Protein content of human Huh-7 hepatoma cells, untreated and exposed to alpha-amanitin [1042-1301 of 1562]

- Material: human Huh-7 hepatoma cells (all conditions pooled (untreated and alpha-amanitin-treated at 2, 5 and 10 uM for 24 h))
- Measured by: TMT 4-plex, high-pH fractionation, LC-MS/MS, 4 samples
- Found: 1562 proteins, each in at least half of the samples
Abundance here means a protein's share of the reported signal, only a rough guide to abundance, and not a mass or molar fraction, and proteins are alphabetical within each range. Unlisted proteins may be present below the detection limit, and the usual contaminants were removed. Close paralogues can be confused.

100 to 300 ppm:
- ACAA2, 3-ketoacyl-CoA thiolase, mitochondrial [P42765]
- ACACA, Acetyl-CoA carboxylase 1 [Q13085]
- ACADVL, Very long-chain specific acyl-CoA dehydrogenase, mitochondrial [P49748]
- ACTL6A, Actin-like protein 6A [O96019]
- ACTR2, Actin-related protein 2 [P61160]
- ADRM1, Proteasomal ubiquitin receptor ADRM1 [Q16186]
- AFG3L2, Mitochondrial inner membrane m-AAA protease component AFG3L2 [Q9Y4W6]
- ALDH9A1, 4-trimethylaminobutyraldehyde dehydrogenase [P49189]
- ARFGAP3, ADP-ribosylation factor GTPase-activating protein 3 [Q9NP61]
- ARHGAP18, Rho GTPase-activating protein 18 [Q8N392]
- ARID3A, AT-rich interactive domain-containing protein 3A [Q99856]
- ATP1B3, Sodium/potassium-transporting ATPase subunit beta-3 [P54709]
- ATP5PF, ATP synthase peripheral stalk subunit F6, mitochondrial [P18859]
- ATP6V1B2, V-type proton ATPase subunit B, brain isoform [P21281]
- ATP6V1G1, V-type proton ATPase subunit G 1 [O75348]
- BCL2L1, Bcl-2-like protein 1 [Q07817]
- CA2, Carbonic anhydrase 2 [P00918]
- CCS, Copper chaperone for superoxide dismutase [O14618]
- CDH2, Cadherin-2 [P19022]
- CHLSN, Protein cholesin [Q9BRJ6]
- CLINT1, Clathrin interactor 1 [Q14677]
- CLPX, ATP-dependent clpX-like chaperone, mitochondrial [O76031]
- COX6B1, Cytochrome c oxidase subunit 6B1 [P14854]
- CPD, Carboxypeptidase D [O75976]
- CPT2, Carnitine O-palmitoyltransferase 2, mitochondrial [P23786]
- CTNNB1, Catenin beta-1 [P35222]
- DAP, Death-associated protein 1 [P51397]
- DDX23, Probable ATP-dependent RNA helicase DDX23 [Q9BUQ8]
- DNAJB1, DnaJ homolog subfamily B member 1 [P25685]
- DNM2, Dynamin-2 [P50570]
- DYNLL1, Dynein light chain 1, cytoplasmic [P63167]
- ECHS1, Enoyl-CoA hydratase, mitochondrial [P30084]
- EIF3M, Eukaryotic translation initiation factor 3 subunit M [Q7L2H7]
- EIF4E, Eukaryotic translation initiation factor 4E [P06730]
- ERH, Enhancer of rudimentary homolog [P84090]
- FKBP2, Peptidyl-prolyl cis-trans isomerase FKBP2 [P26885]
- FKBP9, Peptidyl-prolyl cis-trans isomerase FKBP9 [O95302]
- GK3/GK, Glycerol kinase 3 [Q14409]
- H2AC21, Histone H2A type 2-B [Q8IUE6]
- HGS, Hepatocyte growth factor-regulated tyrosine kinase substrate [O14964]
- HMGB3, High mobility group protein B3 [O15347]
- IDI1, Isopentenyl-diphosphate Delta-isomerase 1 [Q13907]
- IRGQ, Immunity-related GTPase family Q protein [Q8WZA9]
- LYZ, Lysozyme C [P61626]
- NCBP1, Nuclear cap-binding protein subunit 1 [Q09161]
- NFKB2, Nuclear factor NF-kappa-B p100 subunit [Q00653]
- NOP56, Nucleolar protein 56 [O00567]
- NUCB2, Nucleobindin-2 [P80303]
- PDHX, Pyruvate dehydrogenase protein X component, mitochondrial [O00330]
- PDLIM7, PDZ and LIM domain protein 7 [Q9NR12]
- PMVK, Phosphomevalonate kinase [Q15126]
- PPA2, Inorganic pyrophosphatase 2, mitochondrial [Q9H2U2]
- PPP2R2A, Serine/threonine-protein phosphatase 2A 55 kDa regulatory subunit B alpha isoform [P63151]
- PREB, Guanine nucleotide-exchange factor SEC12 [Q9HCU5]
- PRRC2C, Protein PRRC2C [Q9Y520]
- PTMA, Prothymosin alpha [P06454]
- RBM8A, RNA-binding protein 8A [Q9Y5S9]
- RFC4, Replication factor C subunit 4 [P35249]
- SAP18, Histone deacetylase complex subunit SAP18 [O00422]
- SDHB, Succinate dehydrogenase [ubiquinone] iron-sulfur subunit, mitochondrial [P21912]
- SEC23IP, SEC23-interacting protein [Q9Y6Y8]
- SEC63, Translocation protein SEC63 homolog [Q9UGP8]
- SF3A2, Splicing factor 3A subunit 2 [Q15428]
- SH3BGRL3, SH3 domain-binding glutamic acid-rich-like protein 3 [Q9H299]
- SLC25A13, Electrogenic aspartate/glutamate antiporter SLC25A13, mitochondrial [Q9UJS0]
- SMARCB1, SWI/SNF-related matrix-associated actin-dependent regulator of chromatin subfamily B member 1 [Q12824]
- SMC3, Structural maintenance of chromosomes protein 3 [Q9UQE7]
- SMN1, Survival motor neuron protein [Q16637]
- SNW1, SNW domain-containing protein 1 [Q13573]
- STOML2, Stomatin-like protein 2, mitochondrial [Q9UJZ1]
- TBRG4, FAST kinase domain-containing protein 4 [Q969Z0]
- TRA2B, Transformer-2 protein homolog beta [P62995]
- TRMT1, tRNA (guanine(26)-N(2))-dimethyltransferase [Q9NXH9]
- TUBB3, Tubulin beta-3 chain [Q13509]
- TXNDC17, Thioredoxin domain-containing protein 17 [Q9BRA2]
- U2AF2, Splicing factor U2AF 65 kDa subunit [P26368]
- UBE2V2/UBE2V1, Ubiquitin-conjugating enzyme E2 variant 2 [Q15819]
- UQCRFS1/UQCRFS1P1, Cytochrome b-c1 complex subunit Rieske, mitochondrial [P47985]
- USP39, Ubiquitin carboxyl-terminal hydrolase 39 [Q53GS9]
- XPO5, Exportin-5 [Q9HAV4]
- YARS2, Tyrosine--tRNA ligase, mitochondrial [Q9Y2Z4]

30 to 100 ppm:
- A1CF, APOBEC1 complementation factor [Q9NQ94]
- ABCD3, ATP-binding cassette sub-family D member 3 [P28288]
- ABCF1, ATP-binding cassette sub-family F member 1 [Q8NE71]
- ACAD9, Complex I assembly factor ACAD9, mitochondrial [Q9H845]
- ACOT7, Cytosolic acyl coenzyme A thioester hydrolase [O00154]
- ACSL1, Long-chain-fatty-acid--CoA ligase 1 [P33121]
- AFDN, Afadin [P55196]
- AGMAT, Guanidino acid hydrolase, mitochondrial [Q9BSE5]
- AGRN, Agrin [O00468]
- AK6, Adenylate kinase isoenzyme 6 [Q9Y3D8]
- AKR7A2/AKR7L, Aflatoxin B1 aldehyde reductase member 2 [O43488]
- ALDH3A2, Aldehyde dehydrogenase family 3 member A2 [P51648]
- ANLN, Anillin [Q9NQW6]
- ANP32B, Acidic leucine-rich nuclear phosphoprotein 32 family member B [Q92688]
- ANXA6, Annexin A6 [P08133]
- AP2B1, AP-2 complex subunit beta [P63010]
- ARFGEF2/ARFGEF1, Brefeldin A-inhibited guanine nucleotide-exchange protein 2 [Q9Y6D5]
- ARPC5L, Actin-related protein 2/3 complex subunit 5-like protein [Q9BPX5]
- ASL, Argininosuccinate lyase [P04424]
- ATOX1, Copper transport protein ATOX1 [O00244]
- ATP5PB, ATP synthase peripheral stalk subunit b, mitochondrial [P24539]
- BAG3, BAG family molecular chaperone regulator 3 [O95817]
- BANF1, Barrier-to-autointegration factor [O75531]
- BCAP31, B-cell receptor-associated protein 31 [P51572]
- BZW2, eIF5-mimic protein 1 [Q9Y6E2]
- CAPN2, Calpain-2 catalytic subunit [P17655]
- CCDC50, Coiled-coil domain-containing protein 50 [Q8IVM0]
- CIAPIN1, Anamorsin [Q6FI81]
- CMPK1, UMP-CMP kinase [P30085]
- CNDP2, Cytosolic non-specific dipeptidase [Q96KP4]
- CNN3, Calponin-3 [Q15417]
- COA3, Cytochrome c oxidase assembly factor 3 homolog, mitochondrial [Q9Y2R0]
- CPSF7, Cleavage and polyadenylation specificity factor subunit 7 [Q8N684]
- CRTAP, Cartilage-associated protein [O75718]
- CSRP2, Cysteine and glycine-rich protein 2 [Q16527]
- CSTB, Cystatin-B [P04080]
- CSTF3, Cleavage stimulation factor subunit 3 [Q12996]
- CTBP1, C-terminal-binding protein 1 [Q13363]
- CTR9, RNA polymerase-associated protein CTR9 homolog [Q6PD62]
- CTSA, Lysosomal protective protein [P10619]
- CUL3, Cullin-3 [Q13618]
- CYB5B, Cytochrome b5 type B [O43169]
- CYB5R3, NADH-cytochrome b5 reductase 3 [P00387]
- DAZAP1, DAZ-associated protein 1 [Q96EP5]
- DCTN2, Dynactin subunit 2 [Q13561]
- DDAH2, Putative hydrolase DDAH2 [O95865]
- DNAJA2, DnaJ homolog subfamily A member 2 [O60884]
- DNAJA3, DnaJ homolog subfamily A member 3, mitochondrial [Q96EY1]
- DNAJB11, DnaJ homolog subfamily B member 11 [Q9UBS4]
- DNAJC7, DnaJ homolog subfamily C member 7 [Q99615]
- DNAJC9, DnaJ homolog subfamily C member 9 [Q8WXX5]
- DNM1L, Dynamin-1-like protein [O00429]
- DNMT1, DNA (cytosine-5)-methyltransferase 1 [P26358]
- DR1, Protein Dr1 [Q01658]
- DSP, Desmoplakin [P15924]
- EHD4, EH domain-containing protein 4 [Q9H223]
- EIF2A, Eukaryotic translation initiation factor 2A [Q9BY44]
- ELAC2, Zinc phosphodiesterase ELAC protein 2 [Q9BQ52]
- EMC1, ER membrane protein complex subunit 1 [Q8N766]
- EMC2, ER membrane protein complex subunit 2 [Q15006]
- ETF1, Eukaryotic peptide chain release factor subunit 1 [P62495]
- EXOSC10, Exosome complex component 10 [Q01780]
- FAF2, FAS-associated factor 2 [Q96CS3]
- FAH, Fumarylacetoacetase [P16930]
- FBLIM1, Filamin-binding LIM protein 1 [Q8WUP2]
- FBLN1, Fibulin-1 [P23142]
- FMR1, Fragile X messenger ribonucleoprotein 1 [Q06787]
- FN1, Fibronectin [P02751]
- FYN/YES1, Tyrosine-protein kinase Fyn [P06241]
- G3BP2, Ras GTPase-activating protein-binding protein 2 [Q9UN86]
- GCLM, Glutamate--cysteine ligase regulatory subunit [P48507]
- GLB1, Beta-galactosidase [P16278]
- GLRX3, Glutaredoxin-3 [O76003]
- GMPPA, Mannose-1-phosphate guanylyltransferase regulatory subunit alpha [Q96IJ6]
- GMPR2, GMP reductase 2 [Q9P2T1]
- GOLPH3, Golgi phosphoprotein 3 [Q9H4A6]
- GORASP2, Golgi reassembly-stacking protein 2 [Q9H8Y8]
- GRHPR, Glyoxylate reductase/hydroxypyruvate reductase [Q9UBQ7]
- GSTM1, Glutathione S-transferase Mu 1 [P09488]
- HACD3, Very-long-chain (3R)-3-hydroxyacyl-CoA dehydratase 3 [Q9P035]
- HCCS, Holocytochrome c-type synthase [P53701]
- HMGN1, Non-histone chromosomal protein HMG-14 [P05114]
- HNRNPUL1, Heterogeneous nuclear ribonucleoprotein U-like protein 1 [Q9BUJ2]
- HP1BP3, Heterochromatin protein 1-binding protein 3 [Q5SSJ5]
- HSPBP1, Hsp70-binding protein 1 [Q9NZL4]
- HTATIP2, Protein HTATIP2 [Q9BUP3]
- IARS2, Isoleucine--tRNA ligase, mitochondrial [Q9NSE4]
- IGF2R, Cation-independent mannose-6-phosphate receptor [P11717]
- IMPA1, Inositol monophosphatase 1 [P29218]
- ISG15, Ubiquitin-like protein ISG15 [P05161]
- KPNA3/KPNA4, Importin subunit alpha-4 [O00505]
- KPNA6, Importin subunit alpha-7 [O60684]
- LAD1, Ladinin-1 [O00515]
- LARP1, La-related protein 1 [Q6PKG0]
- LARP4, La-related protein 4 [Q71RC2]
- LBR, Delta(14)-sterol reductase LBR [Q14739]
- MACF1, Microtubule-actin cross-linking factor 1, isoforms 1/2/3/4/5 [Q9UPN3]
- MAGOH/MAGOHB, Protein mago nashi homolog [P61326]
- MAP2K1, Dual specificity mitogen-activated protein kinase kinase 1 [Q02750]
- MAT2A, S-adenosylmethionine synthase isoform type-2 [P31153]
- MIX23, Protein MIX23 [Q4VC31]
- MMAB, Corrinoid adenosyltransferase MMAB [Q96EY8]
- MRE11, Double-strand break repair protein MRE11 [P49959]
- MRPL58, Large ribosomal subunit protein mL62 [Q14197]
- MTA2, Metastasis-associated protein MTA2 [O94776]
- MTHFD1L, Monofunctional C1-tetrahydrofolate synthase, mitochondrial [Q6UB35]
- MTPN, Myotrophin [P58546]
- NANS, N-acetylneuraminate-9-phosphate synthase [Q9NR45]
- NDUFS2, NADH dehydrogenase [ubiquinone] iron-sulfur protein 2, mitochondrial [O75306]
- NEDD8, Ubiquitin-like protein NEDD8 [Q15843]
- NELFE, Negative elongation factor E [P18615]
- OTUB1, Ubiquitin thioesterase OTUB1 [Q96FW1]
- PALLD, Palladin [Q8WX93]
- PAPSS1, Bifunctional 3'-phosphoadenosine 5'-phosphosulfate synthase 1 [O43252]
- PCNP, PEST proteolytic signal-containing nuclear protein [Q8WW12]
- PDAP1, 28 kDa heat- and acid-stable phosphoprotein [Q13442]
- PEA15, Astrocytic phosphoprotein PEA-15 [Q15121]
- PICALM, Phosphatidylinositol-binding clathrin assembly protein [Q13492]
- PITPNB, Phosphatidylinositol transfer protein beta isoform [P48739]
- PLPBP, Pyridoxal phosphate homeostasis protein [O94903]
- PLS1, Plastin-1 [Q14651]
- PPIG, Peptidyl-prolyl cis-trans isomerase G [Q13427]
- PPT1, Palmitoyl-protein thioesterase 1 [P50897]
- PSMB7, Proteasome subunit beta type-7 [Q99436]
- PSMD14, 26S proteasome non-ATPase regulatory subunit 14 [O00487]
- PTPA, Serine/threonine-protein phosphatase 2A activator [Q15257]
- PTPN11, Tyrosine-protein phosphatase non-receptor type 11 [Q06124]
- PYM1, Partner of Y14 and mago [Q9BRP8]
- RAB10, Ras-related protein Rab-10 [P61026]
- RAB43/BRI3BP/LAMB3/…, Ras-related protein Rab-43 [Q86YS6]
- RAB5C, Ras-related protein Rab-5C [P51148]
- RAB8A, Ras-related protein Rab-8A [P61006]
- RBBP4, Histone-binding protein RBBP4 [Q09028]
- RBM12, RNA-binding protein 12 [Q9NTZ6]
- RELA, Transcription factor p65 [Q04206]
- RFC2, Replication factor C subunit 2 [P35250]
- RPS17, Small ribosomal subunit protein eS17 [P08708]
- RRM2, Ribonucleoside-diphosphate reductase subunit M2 [P31350]
- S100A10, Protein S100-A10 [P60903]
- SAE1, SUMO-activating enzyme subunit 1 [Q9UBE0]
- SAR1B, Small COPII coat GTPase SAR1B [Q9Y6B6]
- SARS2, Serine--tRNA ligase, mitochondrial [Q9NP81]
- SBDS, Ribosome maturation protein SBDS [Q9Y3A5]
- SEC62, Translocation protein SEC62 [Q99442]
- SLC1A5, Neutral amino acid transporter B(0) [Q15758]
- SLC2A1, Solute carrier family 2, facilitated glucose transporter member 1 [P11166]
- SMARCE1, SWI/SNF-related matrix-associated actin-dependent regulator of chromatin subfamily E member 1 [Q969G3]
- SMTN, Smoothelin [P53814]
- SNRNP40, U5 small nuclear ribonucleoprotein 40 kDa protein [Q96DI7]
- SNX2, Sorting nexin-2 [O60749]
- SON, Protein SON [P18583]
- SSBP1, Single-stranded DNA-binding protein, mitochondrial [Q04837]
- STT3B, Dolichyl-diphosphooligosaccharide--protein glycosyltransferase subunit STT3B [Q8TCJ2]
- STX7, Syntaxin-7 [O15400]
- SUMF2, Inactive C-alpha-formylglycine-generating enzyme 2 [Q8NBJ7]
- SURF4, Surfeit locus protein 4 [O15260]
- TCERG1, Transcription elongation regulator 1 [O14776]
- TIMM50, Mitochondrial import inner membrane translocase subunit TIM50 [Q3ZCQ8]
- TMED9, Transmembrane emp24 domain-containing protein 9 [Q9BVK6]
- TOMM40, Mitochondrial import receptor subunit TOM40 homolog [O96008]
- TPP2, Tripeptidyl-peptidase 2 [P29144]
- TRIP10, Cdc42-interacting protein 4 [Q15642]
- TRMT112, Multifunctional methyltransferase subunit TRM112-like protein [Q9UI30]
- TSN, Translin [Q15631]
- TXLNA, Alpha-taxilin [P40222]
- UBA3, NEDD8-activating enzyme E1 catalytic subunit [Q8TBC4]
- UBAP2L, Ubiquitin-associated protein 2-like [Q14157]
- UBTF, Nucleolar transcription factor 1 [P17480]
- UCHL5, Ubiquitin carboxyl-terminal hydrolase isozyme L5 [Q9Y5K5]
- UNC45A, Protein unc-45 homolog A [Q9H3U1]
- USO1, General vesicular transport factor p115 [O60763]
- VAT1, Synaptic vesicle membrane protein VAT-1 homolog [Q99536]
- VPS26A, Vacuolar protein sorting-associated protein 26A [O75436]
- WDR18, WD repeat-containing protein 18 [Q9BV38]
- WFS1, Wolframin [O76024]
- XPNPEP1, Xaa-Pro aminopeptidase 1 [Q9NQW7]
- XPO1, Exportin-1 [O14980]
- ZFHX3, Zinc finger homeobox protein 3 [Q15911]
- ZNF326, DBIRD complex subunit ZNF326 [Q5BKZ1]